LOC100278440 (Thioredoxin superfamily protein) in Zea mays

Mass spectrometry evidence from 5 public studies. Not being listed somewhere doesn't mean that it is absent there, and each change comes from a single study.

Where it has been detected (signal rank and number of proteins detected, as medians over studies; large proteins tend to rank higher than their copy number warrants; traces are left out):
  leaf	no. 480 of 1500 (2 studies, 330 to 630)
  root (Zea mays with Herbaspirillum seropedicae)	no. 550 of 1000 (1 study)
  root	no. 1500 of 2200 (1 study)

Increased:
  drought (10 days) vs well-watered, in inbred B73, in RuBisCO-depleted leaf extracts of maize inbred B73: 2.4x (n=3)

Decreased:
  water stress vs well-watered, in leaves of drought-sensitive popcorn inbred line L61 (Zea mays var. everta): 1.6x (n=3)